Title: Protein-export protein SecB (secB) in Rhizobium favelukesii

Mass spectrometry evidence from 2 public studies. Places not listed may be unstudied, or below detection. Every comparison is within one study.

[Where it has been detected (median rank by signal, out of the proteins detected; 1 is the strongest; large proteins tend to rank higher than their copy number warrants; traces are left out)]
• cultured cells — #160 of 3300 (1 study)

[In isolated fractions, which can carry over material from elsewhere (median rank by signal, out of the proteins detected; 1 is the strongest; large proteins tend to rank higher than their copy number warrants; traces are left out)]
• cultured cells, membranes — #190 of 2800 (1 study)
• cultured cells, cytosol — #340 of 1800 (1 study)
• cultured cells, culture medium — #260 of 1000 (1 study)